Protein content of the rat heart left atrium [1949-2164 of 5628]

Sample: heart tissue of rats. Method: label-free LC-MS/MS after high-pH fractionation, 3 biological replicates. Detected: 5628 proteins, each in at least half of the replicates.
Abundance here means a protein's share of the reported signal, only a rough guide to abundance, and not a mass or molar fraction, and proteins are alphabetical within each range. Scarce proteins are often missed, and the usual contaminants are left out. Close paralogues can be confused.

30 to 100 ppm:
{"gene name": "Aamdc", "accession": "ENSRNOP00000016783", "description": "adipogenesis associated, Mth938 domain containing"}
{"gene name": "Abhd16a", "accession": "ENSRNOP00000001121", "description": "abhydrolase domain containing 16A"}
{"gene name": "Actr10", "accession": "ENSRNOP00000010300", "description": "actin-related protein 10 homolog (S. cerevisiae)"}
{"gene name": "Agpat3", "accession": "ENSRNOP00000001602", "description": "1-acylglycerol-3-phosphate O-acyltransferase 3"}
{"gene name": "Ampd3", "accession": "ENSRNOP00000024933", "description": "adenosine monophosphate deaminase 3"}
{"gene name": "Apmap", "accession": "ENSRNOP00000043524", "description": "adipocyte plasma membrane associated protein"}
{"gene name": "Arfip1", "accession": "ENSRNOP00000014236", "description": "ADP-ribosylation factor interacting protein 1"}
{"gene name": "Arhgef1", "accession": "ENSRNOP00000059325", "description": "Rho guanine nucleotide exchange factor (GEF) 1"}
{"gene name": "Arpc5l", "accession": "ENSRNOP00000019405", "description": "actin related protein 2/3 complex, subunit 5-like"}
{"gene name": "Arpp19", "accession": "Q712U5", "description": "cAMP-regulated phosphoprotein 19"}
{"gene name": "Arrb1", "accession": "ENSRNOP00000046069", "description": "arrestin, beta 1"}
{"gene name": "Atp6v0a1", "accession": "ENSRNOP00000052113", "description": "ATPase, H+ transporting, lysosomal V0 subunit A1"}
{"gene name": "Atxn2", "accession": "ENSRNOP00000001691", "description": "ataxin 2"}
{"gene name": "Bche", "accession": "ENSRNOP00000013279", "description": "butyrylcholinesterase"}
{"gene name": "Birc6", "accession": "ENSRNOP00000006830", "description": "baculoviral IAP repeat-containing 6"}
{"gene name": "Bzw1", "accession": "Q6P7P5", "description": "eIF5-mimic protein 2"}
{"gene name": "Camk1", "accession": "ENSRNOP00000033456", "description": "calcium/calmodulin-dependent protein kinase I"}
{"gene name": "Ccdc58", "accession": "ENSRNOP00000047028", "description": "coiled-coil domain containing 58"}
{"gene name": "Ccdc93", "accession": "Q5BJT7", "description": "Coiled-coil domain-containing protein 93"}
{"gene name": "Cdnf", "accession": "P0C5I0", "description": "Cerebral dopamine neurotrophic factor"}
{"gene name": "Cdv3", "accession": "Q5XIM5", "description": "Protein CDV3 homolog"}
{"gene name": "Celf2", "accession": "ENSRNOP00000023436", "description": "CUGBP, Elav-like family member 2"}
{"gene name": "Cfhr1", "accession": "ENSRNOP00000017195", "description": "complement factor H-related 1"}
{"gene name": "Chp1", "accession": "P61023", "description": "Calcineurin B homologous protein 1"}
{"gene name": "Clasp2", "accession": "ENSRNOP00000012545", "description": "cytoplasmic linker associated protein 2"}
{"gene name": "Cmas", "accession": "ENSRNOP00000018734", "description": "cytidine monophosphate N-acetylneuraminic acid synthetase"}
{"gene name": "Cnot1", "accession": "ENSRNOP00000016563", "description": "CCR4-NOT transcription complex, subunit 1"}
{"gene name": "Cobl", "accession": "D3ZUI5", "description": "Protein cordon-bleu"}
{"gene name": "Col1a2", "accession": "ENSRNOP00000016423", "description": "collagen, type I, alpha 2"}
{"gene name": "Cope", "accession": "ENSRNOP00000027381", "description": "coatomer protein complex, subunit epsilon"}
{"gene name": "Cops8", "accession": "ENSRNOP00000026581", "description": "COP9 signalosome subunit 8"}
{"gene name": "Coro1b", "accession": "ENSRNOP00000035020", "description": "coronin, actin-binding protein, 1B"}
{"gene name": "Cotl1", "accession": "ENSRNOP00000021954", "description": "coactosin-like F-actin binding protein 1"}
{"gene name": "Cpped1", "accession": "Q66H71", "description": "Serine/threonine-protein phosphatase CPPED1"}
{"gene name": "Cr1l", "accession": "ENSRNOP00000010798", "description": "complement component (3b/4b) receptor 1-like"}
{"gene name": "Dab2", "accession": "O88797", "description": "Disabled homolog 2"}
{"gene name": "Dazap1", "accession": "ENSRNOP00000046032", "description": "DAZ associated protein 1"}
{"gene name": "Dera", "accession": "ENSRNOP00000009998", "description": "deoxyribose-phosphate aldolase (putative)"}
{"gene name": "Dhrs7", "accession": "ENSRNOP00000007645", "description": "dehydrogenase/reductase (SDR family) member 7"}
{"gene name": "Drg2", "accession": "ENSRNOP00000005101", "description": "developmentally regulated GTP binding protein 2"}
{"gene name": "Dut", "accession": "P70583", "description": "Deoxyuridine 5'-triphosphate nucleotidohydrolase"}
{"gene name": "Ece1", "accession": "ENSRNOP00000062928", "description": "endothelin converting enzyme 1"}
{"gene name": "Ecsit", "accession": "Q5XIC2", "description": "Evolutionarily conserved signaling intermediate in Toll pathway, mitochondrial"}
{"gene name": "Ehbp1", "accession": "ENSRNOP00000012131", "description": "EH domain binding protein 1"}
{"gene name": "Eif4e", "accession": "ENSRNOP00000063699", "description": "eukaryotic translation initiation factor 4E"}
{"gene name": "Eif6", "accession": "Q3KRD8", "description": "Eukaryotic translation initiation factor 6"}
{"gene name": "Enah", "accession": "ENSRNOP00000050866", "description": "enabled homolog (Drosophila)"}
{"gene name": "ENSRNOG00000017174", "accession": "ENSRNOP00000067806", "description": "protein quaking-like"}
{"gene name": "ENSRNOG00000049814", "accession": "ENSRNOP00000060273", "description": "RNA-binding protein 39-like"}
{"gene name": "Epn1", "accession": "ENSRNOP00000021286", "description": "Epsin 1"}
{"gene name": "Erc1", "accession": "ENSRNOP00000012397", "description": "ELKS/RAB6-interacting/CAST family member 1"}
{"gene name": "Ergic1", "accession": "ENSRNOP00000005273", "description": "endoplasmic reticulum-golgi intermediate compartment (ERGIC) 1"}
{"gene name": "Fam120b", "accession": "ENSRNOP00000002036", "description": "family with sequence similarity 120B"}
{"gene name": "Fbxo6", "accession": "ENSRNOP00000012301", "description": "F-box protein 6"}
{"gene name": "Fgl2", "accession": "ENSRNOP00000017232", "description": "fibrinogen-like 2"}
{"gene name": "Fhit", "accession": "ENSRNOP00000009393", "description": "fragile histidine triad"}
{"gene name": "Fmo1", "accession": "P36365", "description": "Flavin-containing monooxygenase 1"}
{"gene name": "Gak", "accession": "ENSRNOP00000000064", "description": "cyclin G associated kinase"}
{"gene name": "Galt", "accession": "ENSRNOP00000019886", "description": "galactose-1-phosphate uridylyltransferase"}
{"gene name": "Gapvd1", "accession": "ENSRNOP00000063504", "description": "GTPase activating protein and VPS9 domains 1"}
{"gene name": "Gbf1", "accession": "ENSRNOP00000038037", "description": "golgi brefeldin A resistant guanine nucleotide exchange factor 1"}
{"gene name": "Git1", "accession": "ENSRNOP00000052961", "description": "G protein-coupled receptor kinase interacting ArfGAP 1"}
{"gene name": "Gnb5", "accession": "ENSRNOP00000066690", "description": "guanine nucleotide binding protein (G protein), beta 5"}
{"gene name": "Golga2", "accession": "Q62839", "description": "Golgin subfamily A member 2"}
{"gene name": "Gpld1", "accession": "ENSRNOP00000024196", "description": "glycosylphosphatidylinositol specific phospholipase D1"}
{"gene name": "Gprin3", "accession": "ENSRNOP00000055378", "description": "GPRIN family member 3"}
{"gene name": "Grsf1", "accession": "ENSRNOP00000004551", "description": "G-rich RNA sequence binding factor 1"}
{"gene name": "Gsr", "accession": "ENSRNOP00000020252", "description": "glutathione reductase"}
{"gene name": "Gtf2i", "accession": "Q5U2Y1", "description": "General transcription factor II-I"}
{"gene name": "Hmgn2", "accession": "ENSRNOP00000064333", "description": "hypothetical protein LOC100360316"}
{"gene name": "Hnrnpdl", "accession": "Q3SWU3", "description": "Heterogeneous nuclear ribonucleoprotein D-like"}
{"gene name": "Hnrnpll", "accession": "ENSRNOP00000009175", "description": "heterogeneous nuclear ribonucleoprotein L-like"}
{"gene name": "Hnrnpul1", "accession": "ENSRNOP00000028100", "description": "heterogeneous nuclear ribonucleoprotein U-like 1"}
{"gene name": "Hpcal1", "accession": "P62749", "description": "Hippocalcin-like protein 1"}
{"gene name": "Hspa4l", "accession": "ENSRNOP00000015474", "description": "heat shock protein 4-like"}
{"gene name": "ifitm3", "accession": "P26376", "description": "Interferon-induced transmembrane protein 3"}
{"gene name": "Ilf2", "accession": "ENSRNOP00000045539", "description": "interleukin enhancer binding factor 2"}
{"gene name": "Inpp5a", "accession": "D3ZZX1", "description": "Inositol polyphosphate-5-phosphatase A"}
{"gene name": "Isca1", "accession": "ENSRNOP00000024781", "description": "iron-sulfur cluster assembly 1"}
{"gene name": "Iscu", "accession": "ENSRNOP00000000890", "description": "iron-sulfur cluster assembly enzyme"}
{"gene name": "Ist1", "accession": "ENSRNOP00000020365", "description": "increased sodium tolerance 1 homolog (yeast)"}
{"gene name": "Itgav", "accession": "ENSRNOP00000006961", "description": "integrin alpha V"}
{"gene name": "Kcnj3", "accession": "ENSRNOP00000007335", "description": "potassium inwardly-rectifying channel, subfamily J, member 3"}
{"gene name": "Kif3b", "accession": "ENSRNOP00000013804", "description": "kinesin family member 3B"}
{"gene name": "Kpna1", "accession": "ENSRNOP00000033271", "description": "karyopherin alpha 1"}
{"gene name": "Lancl2", "accession": "ENSRNOP00000008948", "description": "LanC lantibiotic synthetase component C-like 2 (bacterial)"}
{"gene name": "Lgals3", "accession": "P08699", "description": "Galectin-3"}
{"gene name": "Lin7c", "accession": "ENSRNOP00000065941", "description": "lin-7 homolog C (C. elegans)"}
{"gene name": "Lsamp", "accession": "Q62813", "description": "Limbic system-associated membrane protein"}
{"gene name": "Luc7l2", "accession": "ENSRNOP00000008557", "description": "LUC7-like 2 (S. cerevisiae)"}
{"gene name": "Lypla2", "accession": "Q9QYL8", "description": "Acyl-protein thioesterase 2"}
{"gene name": "Lyrm4", "accession": "ENSRNOP00000065815", "description": "LYR motif containing 4"}
{"gene name": "Lyrm7", "accession": "ENSRNOP00000065804", "description": "LYR motif containing 7"}
{"gene name": "Magp-36", "accession": "ENSRNOP00000054690", "description": "Uncharacterized protein"}
{"gene name": "Mapk9", "accession": "ENSRNOP00000003987", "description": "mitogen-activated protein kinase 9"}
{"gene name": "Metap2", "accession": "ENSRNOP00000032680", "description": "methionyl aminopeptidase 2"}
{"gene name": "Mff", "accession": "ENSRNOP00000020712", "description": "mitochondrial fission factor"}
{"gene name": "Mfn2", "accession": "ENSRNOP00000059463", "description": "mitofusin 2"}
{"gene name": "Mgea5", "accession": "ENSRNOP00000059568", "description": "meningioma expressed antigen 5 (hyaluronidase)"}
{"gene name": "Mmrn2", "accession": "ENSRNOP00000014193", "description": "multimerin 2"}
{"gene name": "Mob4", "accession": "ENSRNOP00000020536", "description": "MOB family member 4, phocein"}
{"gene name": "Mrc1", "accession": "ENSRNOP00000024736", "description": "mannose receptor, C type 1"}
{"gene name": "Mrpl15", "accession": "ENSRNOP00000011619", "description": "mitochondrial ribosomal protein L15"}
{"gene name": "Mrpl39", "accession": "ENSRNOP00000065042", "description": "mitochondrial ribosomal protein L39"}
{"gene name": "Mrpl41", "accession": "ENSRNOP00000042070", "description": "mitochondrial ribosomal protein L41"}
{"gene name": "Mrps25", "accession": "Q4QR80", "description": "Small ribosomal subunit protein mS25"}
{"gene name": "Mrps5", "accession": "ENSRNOP00000020451", "description": "mitochondrial ribosomal protein S5"}
{"gene name": "Mta2", "accession": "ENSRNOP00000027141", "description": "metastasis associated 1 family, member 2"}
{"gene name": "Mtap", "accession": "ENSRNOP00000031214", "description": "methylthioadenosine phosphorylase"}
{"gene name": "Mtfr1l", "accession": "ENSRNOP00000022908", "description": "mitochondrial fission regulator 1-like"}
{"gene name": "Mtr", "accession": "ENSRNOP00000023973", "description": "5-methyltetrahydrofolate-homocysteine methyltransferase"}
{"gene name": "Myo1c", "accession": "ENSRNOP00000028929", "description": "myosin IC"}
{"gene name": "Nadkd1", "accession": "ENSRNOP00000022455", "description": "NAD kinase 2, mitochondrial"}
{"gene name": "Ncam1", "accession": "ENSRNOP00000048442", "description": "neural cell adhesion molecule 1"}
{"gene name": "Ndufa3", "accession": "ENSRNOP00000019141", "description": "similar to NADH-ubiquinone oxidoreductase B9 subunit (Complex I-B9) (CI-B9)"}
{"gene name": "Ndufaf1", "accession": "ENSRNOP00000006874", "description": "NADH dehydrogenase (ubiquinone) complex I, assembly factor 1"}
{"gene name": "Nppb", "accession": "P13205", "description": "Natriuretic peptides B"}
{"gene name": "Nrbp2", "accession": "ENSRNOP00000050038", "description": "nuclear receptor binding protein 2"}
{"gene name": "Nrp1", "accession": "Q9QWJ9", "description": "Neuropilin-1"}
{"gene name": "Nudt5", "accession": "ENSRNOP00000023893", "description": "nudix (nucleoside diphosphate linked moiety X)-type motif 5"}
{"gene name": "Nup93", "accession": "Q66HC5", "description": "Nuclear pore complex protein Nup93"}
{"gene name": "Oxa1l", "accession": "ENSRNOP00000013246", "description": "oxidase (cytochrome c) assembly 1-like"}
{"gene name": "Pcyt2", "accession": "ENSRNOP00000051835", "description": "phosphate cytidylyltransferase 2, ethanolamine"}
{"gene name": "Pdk4", "accession": "ENSRNOP00000012759", "description": "pyruvate dehydrogenase kinase, isozyme 4"}
{"gene name": "Pdxdc1", "accession": "ENSRNOP00000003284", "description": "pyridoxal-dependent decarboxylase domain containing 1"}
{"gene name": "Pdxk", "accession": "ENSRNOP00000001589", "description": "pyridoxal (pyridoxine, vitamin B6) kinase"}
{"gene name": "Pecam1", "accession": "ENSRNOP00000044403", "description": "platelet/endothelial cell adhesion molecule 1"}
{"gene name": "Pfdn2", "accession": "B0BN18", "description": "Prefoldin subunit 2"}
{"gene name": "Phkg1", "accession": "P13286", "description": "Phosphorylase b kinase gamma catalytic chain, skeletal muscle/heart isoform"}
{"gene name": "Pir", "accession": "Q5M827", "description": "Pirin"}
{"gene name": "Pithd1", "accession": "ENSRNOP00000014458", "description": "PITH (C-terminal proteasome-interacting domain of thioredoxin-like) domain containing 1"}
{"gene name": "Plek", "accession": "Q4KM33", "description": "Pleckstrin"}
{"gene name": "Popdc2", "accession": "ENSRNOP00000003999", "description": "popeye domain containing 2"}
{"gene name": "Ppat", "accession": "P35433", "description": "Amidophosphoribosyltransferase"}
{"gene name": "Ppp2r5d", "accession": "ENSRNOP00000022862", "description": "protein phosphatase 2, regulatory subunit B, delta"}
{"gene name": "Prrc2c", "accession": "ENSRNOP00000036186", "description": "proline-rich coiled-coil 2C"}
{"gene name": "Pxdn", "accession": "ENSRNOP00000006122", "description": "peroxidasin homolog (Drosophila)"}
{"gene name": "Pycrl", "accession": "ENSRNOP00000053357", "description": "pyrroline-5-carboxylate reductase-like"}
{"gene name": "Rab5a", "accession": "ENSRNOP00000067210", "description": "Rab5a, member RAS oncogene family-like 1"}
{"gene name": "Rabep1", "accession": "ENSRNOP00000050017", "description": "rabaptin, RAB GTPase binding effector protein 1"}
{"gene name": "Rad23a", "accession": "ENSRNOP00000004042", "description": "RAD23 homolog A (S. cerevisiae)"}
{"gene name": "Raly", "accession": "ENSRNOP00000023429", "description": "RALY heterogeneous nuclear ribonucleoprotein"}
{"gene name": "Ranbp3", "accession": "ENSRNOP00000067560", "description": "RAN binding protein 3"}
{"gene name": "Rap1gds1", "accession": "ENSRNOP00000021457", "description": "RAP1, GTP-GDP dissociation stimulator 1"}
{"gene name": "Rbm14", "accession": "ENSRNOP00000066778", "description": "RNA binding motif protein 14"}
{"gene name": "RGD1311744", "accession": "ENSRNOP00000038608", "description": "similar to RIKEN cDNA 5830475I06"}
{"gene name": "Rhog", "accession": "ENSRNOP00000027641", "description": "ras homolog family member G"}
{"gene name": "Rhot2", "accession": "Q7TSA0", "description": "Mitochondrial Rho GTPase 2"}
{"gene name": "Rnf114", "accession": "ENSRNOP00000012675", "description": "ring finger protein 114"}
{"gene name": "Rpl36a", "accession": "P83883", "description": "Large ribosomal subunit protein eL42"}
{"gene name": "Rpl37a", "accession": "ENSRNOP00000033369", "description": "ribosomal protein L37a"}
{"gene name": "Rrad", "accession": "ENSRNOP00000016259", "description": "Ras-related associated with diabetes"}
{"gene name": "Sart3", "accession": "ENSRNOP00000000891", "description": "squamous cell carcinoma antigen recognized by T-cells 3"}
{"gene name": "Sbds", "accession": "ENSRNOP00000001190", "description": "Shwachman-Bodian-Diamond syndrome"}
{"gene name": "Sec16a", "accession": "ENSRNOP00000060572", "description": "SEC16 homolog A (S. cerevisiae)"}
{"gene name": "Sec24b", "accession": "ENSRNOP00000037163", "description": "SEC24 family member B"}
{"gene name": "Serpinb9", "accession": "ENSRNOP00000022194", "description": "serpin peptidase inhibitor, clade B (ovalbumin), member 9"}
{"gene name": "Sgta", "accession": "ENSRNOP00000026960", "description": "small glutamine-rich tetratricopeptide repeat (TPR)-containing, alpha"}
{"gene name": "Sh3gl1", "accession": "O35964", "description": "Endophilin-A2"}
{"gene name": "Sirt2", "accession": "ENSRNOP00000059450", "description": "sirtuin 2"}
{"gene name": "Sirt3", "accession": "ENSRNOP00000018861", "description": "sirtuin 3"}
{"gene name": "Skiv2l", "accession": "ENSRNOP00000000481", "description": "superkiller viralicidic activity 2-like (S. cerevisiae)"}
{"gene name": "Slc25a46", "accession": "Q5EB62", "description": "Mitochondrial outer membrane protein SLC25A46"}
{"gene name": "Slc30a9", "accession": "ENSRNOP00000059961", "description": "solute carrier family 30 (zinc transporter), member 9"}
{"gene name": "Smtn", "accession": "ENSRNOP00000026481", "description": "smoothelin"}
{"gene name": "Snrnp70", "accession": "ENSRNOP00000028176", "description": "small nuclear ribonucleoprotein 70 (U1)"}
{"gene name": "Snrpb", "accession": "P17136", "description": "Small nuclear ribonucleoprotein-associated protein B"}
{"gene name": "Snrpe", "accession": "ENSRNOP00000047775", "description": "small nuclear ribonucleoprotein E-like"}
{"gene name": "Sntb2", "accession": "ENSRNOP00000027561", "description": "syntrophin, beta 2"}
{"gene name": "Snx1", "accession": "ENSRNOP00000022960", "description": "sorting nexin 1"}
{"gene name": "Son", "accession": "ENSRNOP00000002769", "description": "Son DNA binding protein"}
{"gene name": "Spg20", "accession": "ENSRNOP00000054787", "description": "spastic paraplegia 20 (Troyer syndrome)"}
{"gene name": "Sqrdl", "accession": "ENSRNOP00000061547", "description": "sulfide quinone reductase-like (yeast)"}
{"gene name": "Srp54", "accession": "Q6AYB5", "description": "Signal recognition particle subunit SRP54"}
{"gene name": "Sspn", "accession": "ENSRNOP00000002465", "description": "sarcospan"}
{"gene name": "Steap4", "accession": "Q4V8K1", "description": "Metalloreductase STEAP4"}
{"gene name": "Stk38l", "accession": "ENSRNOP00000002502", "description": "serine/threonine kinase 38 like"}
{"gene name": "Strn", "accession": "ENSRNOP00000006527", "description": "striatin, calmodulin binding protein"}
{"gene name": "Stxbp3", "accession": "ENSRNOP00000027666", "description": "syntaxin binding protein 3"}
{"gene name": "Sumo2", "accession": "P61959", "description": "Small ubiquitin-related modifier 2"}
{"gene name": "Swap70", "accession": "ENSRNOP00000013276", "description": "SWAP switching B-cell complex 70"}
{"gene name": "Synm", "accession": "ENSRNOP00000046923", "description": "synemin, intermediate filament protein"}
{"gene name": "Synpo", "accession": "ENSRNOP00000025989", "description": "synaptopodin"}
{"gene name": "Synpo2l", "accession": "ENSRNOP00000011956", "description": "synaptopodin 2-like"}
{"gene name": "Tbca", "accession": "Q6PEC1", "description": "Tubulin-specific chaperone A"}
{"gene name": "Thy1", "accession": "ENSRNOP00000008685", "description": "Thy-1 cell surface antigen"}
{"gene name": "Tm9sf3", "accession": "ENSRNOP00000018043", "description": "transmembrane 9 superfamily member 3"}
{"gene name": "Tmem126a", "accession": "Q5HZA9", "description": "Transmembrane protein 126A"}
{"gene name": "Tmem143", "accession": "ENSRNOP00000028650", "description": "transmembrane protein 143"}
{"gene name": "Tmem33", "accession": "ENSRNOP00000003128", "description": "transmembrane protein 33"}
{"gene name": "Tmx1", "accession": "ENSRNOP00000009587", "description": "thioredoxin-related transmembrane protein 1"}
{"gene name": "Tmx4", "accession": "ENSRNOP00000032896", "description": "thioredoxin-related transmembrane protein 4"}
{"gene name": "Tnks1bp1", "accession": "ENSRNOP00000012209", "description": "tankyrase 1 binding protein 1"}
{"gene name": "Tor1aip1", "accession": "Q5PQX1", "description": "Torsin-1A-interacting protein 1"}
{"gene name": "Trmt112", "accession": "ENSRNOP00000028695", "description": "tRNA methyltransferase 11-2 homolog (S. cerevisiae)"}
{"gene name": "Tsc22d4", "accession": "Q3B8N7", "description": "TSC22 domain family protein 4"}
{"gene name": "Tsfm", "accession": "Q9QYU2", "description": "Elongation factor Ts, mitochondrial"}
{"gene name": "Tsn", "accession": "ENSRNOP00000042839", "description": "translin"}
{"gene name": "Ttc37", "accession": "ENSRNOP00000058722", "description": "tetratricopeptide repeat domain 37"}
{"gene name": "Ttll12", "accession": "ENSRNOP00000038639", "description": "tubulin tyrosine ligase-like family, member 12"}
{"gene name": "Twf1", "accession": "ENSRNOP00000030138", "description": "twinfilin actin-binding protein 1"}
{"gene name": "Uba2", "accession": "ENSRNOP00000028672", "description": "ubiquitin-like modifier activating enzyme 2"}
{"gene name": "Uba5", "accession": "Q5M7A4", "description": "Ubiquitin-like modifier-activating enzyme 5"}
{"gene name": "Ubac1", "accession": "Q5XIR9", "description": "Ubiquitin-associated domain-containing protein 1"}
{"gene name": "Ube2d3", "accession": "P61078", "description": "Ubiquitin-conjugating enzyme E2 D3"}
{"gene name": "Ube2k", "accession": "ENSRNOP00000032265", "description": "ubiquitin-conjugating enzyme E2K"}
{"gene name": "Ube3a", "accession": "ENSRNOP00000021366", "description": "ubiquitin protein ligase E3A"}
{"gene name": "Ubqln1", "accession": "ENSRNOP00000057944", "description": "ubiquilin 1"}
{"gene name": "Ubqln2", "accession": "ENSRNOP00000026214", "description": "ubiquilin 2"}
{"gene name": "Umps", "accession": "ENSRNOP00000002450", "description": "uridine monophosphate synthetase"}
{"gene name": "Vps36", "accession": "ENSRNOP00000016995", "description": "vacuolar protein sorting 36 homolog (S. cerevisiae)"}
{"gene name": "Vti1b", "accession": "ENSRNOP00000015814", "description": "vesicle transport through interaction with t-SNAREs 1B"}
{"gene name": "Wbp2", "accession": "ENSRNOP00000010826", "description": "WW domain binding protein 2"}
{"gene name": "Wdr61", "accession": "ENSRNOP00000017239", "description": "WD repeat domain 61"}
{"gene name": "Xpnpep3", "accession": "ENSRNOP00000061709", "description": "X-prolyl aminopeptidase (aminopeptidase P) 3, putative"}
{"gene name": "Ybx3", "accession": "ENSRNOP00000007427", "description": "Y box binding protein 3"}